PTPN11 – Tyrosine-protein phosphatase non-receptor type in Equus caballus

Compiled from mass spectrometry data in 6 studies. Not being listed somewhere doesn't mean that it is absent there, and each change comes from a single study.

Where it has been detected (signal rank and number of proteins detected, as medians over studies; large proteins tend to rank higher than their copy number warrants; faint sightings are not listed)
* left ventricle — no. 840 of 3600 (2 studies, 820 to 860)
* right atrium — no. 910 of 3900 (2 studies, 890 to 940)
* right ventricle — no. 1000 of 4600 (1 study)
* left atrium — no. 910 of 3100 (3 studies, 740 to 970)
* myofibroblasts — no. 1300 of 3200 (1 study)
* articular cartilage — no. 1900 of 3000 (1 study)
* superficial digital flexor tendon — no. 2400 of 4600 (1 study)
* common digital extensor tendon — no. 2400 of 3800 (1 study)
* deep digital flexor tendon — no. 2500 of 3900 (1 study)